Tibialis cranialis muscle proteome in Duchenne-model (DMD exon 52 deletion) versus wild-type pigs (rows 1–284 of 853)

This compares hind-limb tibialis cranialis muscle from 3.5-month-old pigs lacking DMD exon 52 with wild-type littermates. The deletion shifts the dystrophin reading frame, so the muscle lacks dystrophin. Without dystrophin, the muscle cell membrane is fragile and fibres undergo repeated degeneration and regeneration, as in human Duchenne muscular dystrophy.

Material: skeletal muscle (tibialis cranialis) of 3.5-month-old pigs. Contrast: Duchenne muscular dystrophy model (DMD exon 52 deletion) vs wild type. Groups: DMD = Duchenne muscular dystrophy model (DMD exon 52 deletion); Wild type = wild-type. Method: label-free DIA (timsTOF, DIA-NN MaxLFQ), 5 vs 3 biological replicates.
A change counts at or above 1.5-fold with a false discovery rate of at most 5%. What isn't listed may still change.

Of 3050 proteins tested, 396 were higher and 457 lower in “DMD” than in “Wild type”.

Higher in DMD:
gene name	accession	name	fold change	consistent replicates
HP	Q8SPS7	Haptoglobin	16-fold	5/5
S100A1	K7GQ50	Protein S100-A1	15-fold	5/5
CILP	A0A287BRX8	Cartilage intermediate layer protein	13-fold	5/5
THBS4	A0A5G2QTC8	Thrombospondin-4	8.9-fold	5/5
NES	I3LNY6	Nestin	8.1-fold	5/5
MVP	I3LQ79	Major vault protein	7.9-fold	5/5
CAPG	A0A287B8B6	Macrophage-capping protein	7.6-fold	5/5
THBS1	F1SS26	Thrombospondin-1	7.3-fold	5/5
DCLK1	A0A286ZLR2	Serine/threonine-protein kinase DCLK1	7.2-fold	5/5
LGALS3	A0A5G2QE07	Galectin	6.4-fold	5/5
TNC	A0A287AKU7	Tenascin	6.3-fold	5/5
IFI30	B3SP85	Gamma-interferon-inducible-lysosomal thiol reductase	6.2-fold	5/5
RRAD	A0A286ZSB2	GTP-binding protein	5.8-fold	5/5
A0A287BH28	A0A287BH28	Ig-like domain-containing protein	5.4-fold	5/5
S100A16	F2Z5M4	Protein S100	5.4-fold	5/5
ESYT1	A0A287ASV9	Extended synaptotagmin-1	4.9-fold	5/5
CYB5R3	P83686	NADH-cytochrome b5 reductase 3	4.9-fold	5/5
S100A13	A0A287BEK8	Protein S100-A13	4.8-fold	5/5
CTSH	O46427	Pro-cathepsin H	4.7-fold	5/5
CASQ2	F1SAW8	Calsequestrin	4.7-fold	5/5
AHNAK2	A0A286ZXM0	AHNAK nucleoprotein 2	4.6-fold	5/5
EZR	F1SB42	Ezrin	4.5-fold	5/5
UCHL1	Q6SEG5	Ubiquitin carboxyl-terminal hydrolase isozyme L1	4.5-fold	5/5
CSRP2	A0A5G2QYU2	Cysteine and glycine-rich protein 2	4.5-fold	5/5
GIMAP4	A0A286ZV97	GTPase, IMAP family member 4	4.4-fold	5/5
TGM2	A0A8D1Z1H8	Protein-glutamine gamma-glutamyltransferase 2	4.4-fold	5/5
IGF2	P23695	Insulin-like growth factor 2	4.3-fold	5/5
LCP1	A0A287ANV7	Lymphocyte cytosolic protein 1	4.3-fold	5/5
CTSB	A1E295	Cathepsin B	4.2-fold	5/5
BASP1	A0A287ALA0	Brain abundant membrane attached signal protein 1	4.2-fold	5/5
HK1	A0A287A1G6	hexokinase	4.1-fold	5/5
HNMT	A0A287AA45	Histamine N-methyltransferase	4.1-fold	5/5
CORO1A	A0A286ZUJ1	Coronin	4-fold	5/5
CTSZ	A5GFX7	Cathepsin Z	4-fold	5/5
VCAN	A0A8W4FN56	Versican core protein	3.9-fold	5/5
LOC100127131	A0A5G2RB77	Tubulin alpha chain	3.9-fold	5/5
RRBP1	I3LGC2	Ribosome-binding protein 1	3.9-fold	5/5
BGN	A0A5K1UKC5	Biglycan	3.8-fold	5/5
FSTL1	A0A287BP22	Follistatin-related protein 1	3.7-fold	5/5
GPX1	A0A4X1SUH2		3.7-fold	5/5
FCN2	A0A5K1UZA2	Ficolin (collagen/fibrinogen domain containing lectin) 2 (hucolin)	3.6-fold	5/5
TTC9	F1S497	Tetratricopeptide repeat protein 9A	3.5-fold	5/5
C1QB	A0A4X1W0H9	Complement C1q B chain	3.5-fold	5/5
FN1	A0A286ZY95	Fibronectin	3.4-fold	5/5
LOC106504547	A0A287AGW0	Serpin domain-containing protein	3.4-fold	5/5
DPYSL3	F1RLZ7	Dihydropyrimidinase like 3	3.3-fold	5/5
EFHD2	F1SUW3	EF-hand domain family member D2	3.3-fold	5/5
CD5L	A0A287AE58	CD5 molecule like	3.3-fold	5/5
TPPP3	A0A4X1UMD5	Tubulin polymerization-promoting protein family member 3	3.3-fold	5/5
LGMN	A0A287AW67	Legumain	3.3-fold	5/5
F13A1	A0A5G2RIC7	Coagulation factor XIII A chain	3.2-fold	5/5
TGFBI	O11780	Transforming growth factor-beta-induced protein ig-h3	3.2-fold	5/5
SRM	A0A480SJI2	Spermidine synthase	3.2-fold	5/5
MAP1B	A0A286ZJQ4	Microtubule associated protein 1B	3.2-fold	5/5
FKBP10	A0A480HEF9	peptidylprolyl isomerase	3.1-fold	5/5
ATP6V0D1	A0A5G2QDQ1	V-type proton ATPase subunit	3.1-fold	5/5
ARPC1B	B5APU6	Actin-related protein 2/3 complex subunit	3.1-fold	5/5
FOLR1	A0A287BLX2	Folate receptor 3 (gamma)	3.1-fold	5/5
KCTD12	A0A8W4FMQ4	Potassium channel tetramerization domain containing 12	3.1-fold	5/5
DHFR	P00377	Dihydrofolate reductase	3-fold	5/5
S100A6	Q2EN75	Protein S100-A6	3-fold	4/4
TIMP2	A0A5G2QTA4	Metalloproteinase inhibitor 2	3-fold	5/5
NUCB2	F1S9A4	EF-hand domain-containing protein	2.9-fold	5/5
RCN3	F1RHV8		2.9-fold	5/5
A0A480RQR3	A0A480RQR3	Arylamine N-acetyltransferase 1	2.9-fold	5/5
VAT1	I3L9V2	Synaptic vesicle membrane protein VAT-1 homolog	2.9-fold	5/5
RCC2	A0A287ANK4	Regulator of chromosome condensation 2	2.8-fold	5/5
PRSS23	F1STR4	Serine protease 23	2.8-fold	5/5
DPP7	A0A286ZJD8	Dipeptidyl peptidase 2	2.8-fold	5/5
RNPEP	A0A287AM26	Aminopeptidase B	2.8-fold	5/5
TXNDC5	A0A287ARZ1	Thioredoxin domain-containing protein 5	2.8-fold	5/5
LOC100522887	F1SV36	Caspase-4	2.8-fold	5/5
F1S9H7	F1S9H7	Ig-like domain-containing protein	2.8-fold	5/5
AEBP1	A0A286ZZM9	Adipocyte enhancer-binding protein 1	2.7-fold	5/5
DNM1	A0A287A683	Dynamin-2	2.7-fold	5/5
HK2	Q1W674	Hexokinase-2	2.7-fold	5/5
CLU	Q29549	Clusterin	2.7-fold	5/5
ARPC5	A0A8X9AEQ6	Actin-related protein 2/3 complex subunit 5	2.7-fold	5/5
ANXA1	F1SJB5	Annexin	2.7-fold	5/5
ISYNA1	A0A287AXJ7	Inositol-3-phosphate synthase 1	2.7-fold	5/5
TAGLN2	A0A4X1VV05	Transgelin	2.7-fold	5/5
ASPN	F1SUE4	Asporin	2.6-fold	5/5
APOR	Q03472	Apolipoprotein R	2.6-fold	5/5
CORO7	A0A5G2R8I5	Coronin	2.6-fold	5/5
GUSB	Q4FAT7	Beta-glucuronidase	2.6-fold	5/5
CLIC1	A0A4X1VDN4	Chloride intracellular channel protein	2.6-fold	5/5
TAGLN3	A0A286ZKF7	Transgelin-3	2.5-fold	5/5
TTLL3	A0A8W4FP97	Actin-related protein 2/3 complex subunit 4	2.5-fold	5/5
PDLIM4	F1RJV5	PDZ and LIM domain protein 4	2.5-fold	5/5
SERPINB8	F1SMX7	Serpin B8	2.5-fold	5/5
SERPINB1	P80229	Leukocyte elastase inhibitor	2.5-fold	5/5
TUBB2A	A0A287A0J1	Tubulin beta chain	2.5-fold	5/5
CNDP2	F1SNL7	Cytosolic non-specific dipeptidase	2.5-fold	5/5
A0A287A4Y3	A0A287A4Y3	Ig-like domain-containing protein	2.5-fold	5/5
A0A8W4FKB0	A0A8W4FKB0	Cordon-bleu WH2 repeat protein	2.5-fold	5/5
C1QC	A0A286ZSJ7	Complement C1q C chain	2.5-fold	5/5
COL14A1	A0A480I6I0	Collagen alpha-1(XIV) chain	2.5-fold	5/5
CSRP3	F6Q6A7	Cysteine and glycine rich protein 3	2.5-fold	5/5
SEPTIN6	A0A5G2QZ90	Septin	2.4-fold	5/5
C1S	A0A8W4FL59	Complement C1s subcomponent	2.4-fold	5/5
NIBAN1	K7GRN9	Niban apoptosis regulator 1	2.4-fold	5/5
NSDHL	A0A287ASS9	Sterol-4-alpha-carboxylate 3-dehydrogenase, decarboxylating	2.4-fold	5/5
PPIA	P62936	Peptidyl-prolyl cis-trans isomerase A	2.4-fold	5/5
IQGAP1	A0A8D1IV93	Ras GTPase-activating-like protein IQGAP1	2.4-fold	5/5
P3H1	I3L7I0	Prolyl 3-hydroxylase 1	2.4-fold	5/5
CAP1	F1SMC0	Adenylyl cyclase-associated protein	2.4-fold	5/5
TRIM25	A0A5G2QSW4	E3 ubiquitin/ISG15 ligase TRIM25	2.3-fold	5/5
MYBPH	A0A8W4FMQ1	Myosin-binding protein H	2.3-fold	5/5
CNN3	A0A5G2RI25	Calponin	2.3-fold	5/5
ARF4	A0A5G2QBJ0	ADP ribosylation factor 4	2.3-fold	5/5
VIM	P02543	Vimentin	2.3-fold	5/5
PLOD3	A0A8D1P4F3	procollagen-lysine 5-dioxygenase	2.3-fold	5/5
MGP	Q8MJ39	Matrix Gla protein	2.3-fold	5/5
LSP1	A0A287AFG3	Lymphocyte specific protein 1	2.3-fold	5/5
SEPTIN9	A0A5G2R9R9	Septin 9	2.3-fold	5/5
SEC24D	F1S155	SEC24 homolog D, COPII coat complex component	2.3-fold	5/5
ZYX	F1SRU2	Zyxin	2.3-fold	5/5
CLTA	A0A286ZLL7	Clathrin light chain	2.3-fold	5/5
CTSD	A0A286ZX26	Cathepsin D	2.3-fold	5/5
RCN1	F1SGP8	Reticulocalbin-1	2.3-fold	5/5
LOXL2	A0A5G2R482	Lysyl oxidase homolog	2.3-fold	5/5
JCHAIN	A0A287B5V2	Joining chain of multimeric IgA and IgM	2.3-fold	4/5
SAMHD1	I3LG77	Deoxynucleoside triphosphate triphosphohydrolase SAMHD1	2.3-fold	5/5
GSN	P20305	Gelsolin	2.3-fold	5/5
A0A8W4FHP1	A0A8W4FHP1	CD99 antigen	2.3-fold	5/5
G6PD	A0A8W4FKB1	Glucose-6-phosphate 1-dehydrogenase	2.3-fold	5/5
NTAN1	Q28955	Protein N-terminal asparagine amidohydrolase	2.3-fold	5/5

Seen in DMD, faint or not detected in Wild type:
gene name	accession	protein	replicates detected
TNNT2	A0A286ZQY4	Troponin T, cardiac muscle	5/5
MACF1	A0A287AEG1	Microtubule actin crosslinking factor 1	5/5
S100A4	F1SFV7	Protein S100	5/5
GGA2	A0A5G2QBR5	Golgi associated, gamma adaptin ear containing, ARF binding protein 2	5/5
S100A2	K7GQ95	S100 calcium binding protein A2	5/5
FAM111A	A0A287A0S3	FAM111 trypsin like peptidase A	5/5
HTRA1	A0A5G2QK35	HtrA serine peptidase 1	5/5
AMPD3	A0A286ZPN9	AMP deaminase	5/5
PTGDS	Q29095	Prostaglandin-H2 D-isomerase	5/5
CPSF7	A0A286ZTD7	Cleavage and polyadenylation specificity factor subunit 7	4/5
ARHGEF2	B2DCZ9	Rho guanine nucleotide exchange factor 2	4/5
RGS10	A0A4X1SUG4	Regulator of G protein signaling 10	5/5
COTL1	A0A287AJU1	Coactosin-like protein	5/5
EPS8	A0A287BJX5	Epidermal growth factor receptor kinase substrate 8	5/5
ANKRD1	Q865U8	Ankyrin repeat domain-containing protein 1	5/5
MAP1A	A0A287AYD5	Microtubule associated protein 1A	5/5
GMFG	A0A4X1SYH1	Glia maturation factor gamma	5/5
GALNS	Q8WNQ7	N-acetylgalactosamine-6-sulfatase	5/5
LIPA	A0A287AN93	Lipase	5/5
TEP1	F1S8G0	Telomerase associated protein 1	5/5
LOC100739611	A0A8X9AEY3	Proteoglycan 3	5/5
SFRP2	F1RX31	Secreted frizzled-related protein 2	5/5
SERPINB10	F1SMW8	Serpin B10	5/5
COL5A3	A0A8W4F798	Collagen type V alpha 3 chain	5/5
FERMT3	F1RQ01	FERM domain containing kindlin 3	5/5
SPART	I3LMW6	Spartin	4/5
CHKB	D2D0E0	Ethanolamine kinase	5/5
PAPSS1	A0A8W4FB55	3'-phosphoadenosine 5'-phosphosulfate synthase 1	5/5
TRIM47	F1RVZ0	E3 ubiquitin-protein ligase TRIM47	5/5
HTRA3	A0A5G2QFR3	HtrA serine peptidase 3	5/5

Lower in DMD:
gene	accession	protein name	fold change	consistent replicates
PVALB	A0A287ALJ2	Parvalbumin	17-fold	2/2
DMD	Q5GN48	Dystrophin	10-fold	5/5
MYL3	F1SNW4	Myosin light chain 3	8.3-fold	5/5
TNNC1	P63317	Troponin C, slow skeletal and cardiac muscles	5.4-fold	5/5
TPM3	A0A4X1VV89	Tropomyosin alpha-4 chain	4.6-fold	5/5
TNNI1	A0A286ZI93	Troponin I, cardiac muscle	4.5-fold	5/5
TNNT1	Q75ZZ6	Troponin T, slow skeletal muscle	4.5-fold	5/5
SNTB1	F1S288	Beta-1-syntrophin	4.5-fold	5/5
MYH7	P79293	Myosin-7	4.3-fold	5/5
TNNC2	P02587	Troponin C, skeletal muscle	4-fold	5/5
SGCB	A0A8W4F6I6	Beta-sarcoglycan	3.8-fold	5/5
ISOC2	A0A4X1UAV9	Isochorismatase domain containing 2	3.7-fold	5/5
A0A287BI30	A0A287BI30	Calponin-homology (CH) domain-containing protein	3.7-fold	5/5
PDLIM7	A0A287AZ96	PDZ and LIM domain 7	3.6-fold	5/5
PEBP4	A0A287BII9	Phosphatidylethanolamine binding protein 4	3.5-fold	5/5
BCAT2	F1RL80	Branched-chain-amino-acid aminotransferase, mitochondrial	3.5-fold	5/5
PTER	A0A481AHI1	N-acetyltaurine hydrolase	3.5-fold	5/5
DTNA	A0A287ADQ2	Dystrobrevin	3.4-fold	5/5
SGCG	A0A480ZTL0	Gamma-sarcoglycan	3.4-fold	5/5
AK1	P00571	Adenylate kinase isoenzyme 1	3.4-fold	5/5
KBTBD12	F1SPF5	Kelch repeat and BTB domain containing 12	3.3-fold	5/5
SERPINF2	A0A287AJI4	Serpin family F member 2	3.3-fold	5/5
SMTNL2	A0A5G2R298	Smoothelin like 2	3.2-fold	5/5
SGCA	A0A287AA20	Sarcoglycan alpha	3.1-fold	5/5
MYOZ3	A0A287BPK4	Myozenin 3	3.1-fold	5/5
CPT2	A0A8D1AA90	Carnitine O-palmitoyltransferase 2, mitochondrial	3.1-fold	5/5
AMPD1	A0A287ASX9	AMP deaminase	3.1-fold	5/5
CA2	A0A287B6M0	Carbonic anhydrase	3.1-fold	5/5
LRRC20	A0A287A8F2	Leucine rich repeat containing 20	3.1-fold	5/5
ACADVL	A0A5G2R3E4	Very long-chain specific acyl-CoA dehydrogenase, mitochondrial	3.1-fold	5/5
MYL2	Q8MHY0	MYL2	3-fold	5/5
FABP3	O02772	Fatty acid-binding protein, heart	3-fold	5/5
PHKB	A0A287AGE8	Phosphorylase b kinase regulatory subunit	3-fold	5/5
PHKG1	A0A024BTL2	phosphorylase kinase	3-fold	5/5
ACSM5	I3L882	medium-chain acyl-CoA ligase	3-fold	3/3
PCMT1	P80895	Protein-L-isoaspartate(D-aspartate) O-methyltransferase	3-fold	5/5
DBI	P12026	Acyl-CoA-binding protein	3-fold	5/5
HIBADH	F1SHU0	3-hydroxyisobutyrate dehydrogenase, mitochondrial	3-fold	5/5
PHKA1	F1RPM0	Phosphorylase b kinase regulatory subunit	3-fold	5/5
ACSL1	A0A287BM44	Long-chain-fatty-acid--CoA ligase	2.9-fold	5/5
PGP	A0A287BDT8	Glycerol-3-phosphate phosphatase	2.9-fold	5/5
GAMT	A0A286ZU36	Guanidinoacetate N-methyltransferase	2.9-fold	5/5
TMOD4	A0A286ZL64	Tropomodulin 4	2.9-fold	5/5
PSPH	F1RIU1	Phosphoserine phosphatase	2.8-fold	5/5
KYAT1	A0A287B5W3	Kynurenine--oxoglutarate transaminase 1	2.8-fold	5/5
PPP1R1A	F1SR48	Protein phosphatase 1 regulatory subunit 1A	2.8-fold	5/5
PNPO	A0A287BB89	Pyridoxine-5'-phosphate oxidase	2.8-fold	5/5
SDHB	A0A5G2R1P2	Succinate dehydrogenase [ubiquinone] iron-sulfur subunit, mitochondrial	2.8-fold	5/5
OPLAH	A0A5G2QF41	5-oxoprolinase, ATP-hydrolysing	2.8-fold	5/5
COL15A1	A0A287AFT5	Collagen type XV alpha 1 chain	2.8-fold	5/5
CRYZ	Q0MVN8	Quinone oxidoreductase	2.8-fold	5/5
PGK1	Q7SIB7	Phosphoglycerate kinase 1	2.8-fold	5/5
CKMT2	Q2HYU1	Creatine kinase S-type, mitochondrial	2.7-fold	5/5
SGCD	A0A5K1VFF8	Sarcoglycan delta	2.7-fold	5/5
TPK1	A0A287B5Z9	Thiamine pyrophosphokinase	2.7-fold	5/5
CA1	A0A287AI92	Carbonic anhydrase	2.7-fold	5/5
MDP1	A0A287B391	Magnesium-dependent phosphatase 1	2.7-fold	5/5
SNTA1	F1S4Z9		2.7-fold	5/5
SELENBP1	A0A286ZTB0	Methanethiol oxidase	2.7-fold	5/5
NDUFS5	F1SV23	NADH dehydrogenase [ubiquinone] iron-sulfur protein 5	2.7-fold	5/5
MACROD1	A0A287BDZ2	Mono-ADP ribosylhydrolase 1	2.7-fold	5/5
DAG1	A0A286ZY59	Dystroglycan 1	2.6-fold	5/5
GATD3	A0A287ANM8	Glutamine amidotransferase class 1 domain containing 3	2.6-fold	5/5
DUSP29	P0C596	Dual specificity phosphatase 29	2.6-fold	5/5
ACACB	A0A8W4FHN1	Acetyl-CoA carboxylase 1	2.6-fold	2/2
NDUFA2	F1RGE3	NADH dehydrogenase [ubiquinone] 1 alpha subcomplex subunit 2	2.6-fold	5/5
DHPS	A0A4X1UG54	Deoxyhypusine synthase	2.6-fold	5/5
GPCPD1	A0A287B7N9	Glycerophosphocholine phosphodiesterase GPCPD1	2.6-fold	5/5
CLIC5	A0A287BH49	Chloride intracellular channel protein	2.6-fold	5/5
GCDH	A0A287BLJ2	Glutaryl-CoA dehydrogenase, mitochondrial	2.6-fold	5/5
COX6B1	A0A4X1TG97		2.6-fold	5/5
CYCS	P62895	Cytochrome c	2.6-fold	5/5
ACADL	P79274	Long-chain specific acyl-CoA dehydrogenase, mitochondrial	2.6-fold	5/5
HADHA	Q29554	Trifunctional enzyme subunit alpha, mitochondrial	2.6-fold	5/5
MAPK12	A0A287BQ93	Mitogen-activated protein kinase	2.6-fold	5/5
PEBP1	A0A4X1TTH9	Phosphatidylethanolamine-binding protein 1	2.6-fold	5/5
PLIN4	F1S7K4	Perilipin-4	2.6-fold	5/5
PDHX	A0A5G2QSG9	Dihydrolipoamide acetyltransferase component of pyruvate dehydrogenase complex	2.6-fold	5/5
GOT2	P00506	Aspartate aminotransferase, mitochondrial	2.6-fold	5/5
COQ8A	A0A5G2R212	Atypical kinase COQ8A, mitochondrial	2.6-fold	5/5
CLYBL	A0A287ABH0	Citramalyl-CoA lyase, mitochondrial	2.5-fold	5/5
MAP2K6	A0A5K1UKA4	mitogen-activated protein kinase kinase	2.5-fold	5/5
ACTN3	A0A5G2QU26	Actinin alpha 3	2.5-fold	5/5
MYBPC2	A0A5G2QB13	Myosin-binding protein C, fast-type	2.5-fold	5/5
SYNPO	A0A8W4FK01	Synaptopodin	2.5-fold	5/5
NDUFS3	A0A286ZNN4	NADH dehydrogenase [ubiquinone] iron-sulfur protein 3, mitochondrial	2.5-fold	5/5
FAM107B	A0A5G2R1P7	Family with sequence similarity 107 member B	2.5-fold	5/5
KYAT3	A0A4X1U7A3	Kynurenine--oxoglutarate transaminase 3	2.5-fold	5/5
CKM	Q5XLD3	Creatine kinase M-type	2.5-fold	5/5
NDUFA10	F1SIS9	NADH dehydrogenase [ubiquinone] 1 alpha subcomplex subunit 10, mitochondrial	2.5-fold	5/5
A0A287A0X6	A0A287A0X6	Laminin G domain-containing protein	2.5-fold	5/5
AAMDC	A0A4X1UBD1	Mth938 domain-containing protein	2.5-fold	5/5
MYOM2	A0A287A887	Myomesin 2	2.5-fold	5/5
TPI1	A0A288CFT0	Triosephosphate isomerase	2.5-fold	5/5
ACO2	P16276	Aconitate hydratase, mitochondrial	2.4-fold	5/5
NDUFA5	A0A287BAW0	NADH dehydrogenase [ubiquinone] 1 alpha subcomplex subunit 5	2.4-fold	5/5
ETFDH	A0A287BPI1	Electron transfer flavoprotein-ubiquinone oxidoreductase	2.4-fold	5/5
DMAC2L	A0A286ZRY7	ATP synthase subunit s, mitochondrial	2.4-fold	5/5
COX5A	F1SJ34	Cytochrome c oxidase subunit 5A, mitochondrial	2.4-fold	5/5
ACAA2	D0G0B3	3-ketoacyl-CoA thiolase, mitochondrial	2.4-fold	5/5
MYOT	A0A287AJY7	Myotilin	2.4-fold	5/5
LDB3	A0A287AM97	LIM domain binding 3	2.4-fold	5/5
PPP1R2	A0A287AX77	Protein phosphatase 1 regulatory inhibitor subunit 2	2.4-fold	5/5
NDUFS1	A0A287ARY3	NADH-ubiquinone oxidoreductase 75 kDa subunit, mitochondrial	2.4-fold	5/5
ACADS	A0A4X1T5W3	short-chain acyl-CoA dehydrogenase	2.4-fold	5/5
IDH3G	A0A287A9X1	Isocitrate dehydrogenase [NAD] subunit, mitochondrial	2.4-fold	5/5
ECH1	A0A4X1T2E5	Delta(3,5)-Delta(2,4)-dienoyl-CoA isomerase, mitochondrial	2.4-fold	5/5
NT5C1A	A0A5G2R6Y4	5'-nucleotidase, cytosolic IA	2.4-fold	5/5
NDUFV2	A0A287BG40	NADH dehydrogenase [ubiquinone] flavoprotein 2, mitochondrial	2.4-fold	5/5
HADHB	A0A4X1TSN2	Trifunctional enzyme subunit beta, mitochondrial	2.4-fold	5/5
SDHA	Q0QF01	Succinate dehydrogenase [ubiquinone] flavoprotein subunit, mitochondrial	2.4-fold	5/5
MYL1	A0A8D0VIH6	Myosin light chain 1/3, skeletal muscle isoform	2.4-fold	5/5
PPP1R16A	A0A287BMB4	Alanine aminotransferase 1	2.4-fold	5/5
USP2	I3LI16	Ubiquitin carboxyl-terminal hydrolase	2.4-fold	5/5
GLO1	A0A8D0PDF1	Lactoylglutathione lyase	2.4-fold	5/5
CACNB1	A0A287A190	Voltage-dependent L-type calcium channel subunit beta-1	2.4-fold	5/5
HSDL2	A0A5G2R0Z8	Hydroxysteroid dehydrogenase-like protein 2	2.4-fold	5/5
R3HDM2	I3L5Y5		2.4-fold	5/5
SH3BGR	A0A286ZM34	SH3 domain binding glutamate rich protein	2.3-fold	5/5
SPR	A0A480ZCU6	Sepiapterin reductase	2.3-fold	5/5
LDHA	P00339	L-lactate dehydrogenase A chain	2.3-fold	5/5
NDUFS8	A0A286ZUN9	NADH dehydrogenase [ubiquinone] iron-sulfur protein 8, mitochondrial	2.3-fold	5/5
MB	P02189	Myoglobin	2.3-fold	5/5
DECR1	A0A5G2R5W7	2,4-dienoyl-CoA reductase [(3E)-enoyl-CoA-producing], mitochondrial	2.3-fold	5/5
DLAT	A0A5G2QFC4	Acetyltransferase component of pyruvate dehydrogenase complex	2.3-fold	5/5
SMPX	Q0MUU2	Small muscular protein	2.3-fold	5/5
ENO3	A0A5G2R7R6	Beta-enolase	2.3-fold	5/5

Dystrophin and several members of its membrane complex (alpha-, beta- and gamma-sarcoglycan, beta-1-syntrophin, dystrobrevin) are lower, alongside slow-fibre contractile isoforms such as MYH7, TNNC1, TNNI1 and TNNT1. This is consistent with a loss of slow type I fibres. Raised proteins include immune-cell and lysosomal markers (CAPG, LGALS3, LCP1, cathepsins), regeneration markers (nestin, IGF2, cardiac troponin T) and extracellular matrix proteins (CILP, tenascin, thrombospondins). Many differences therefore reflect changes in fibre type and cell composition, such as inflammation and fibrosis, rather than regulation within individual muscle fibres.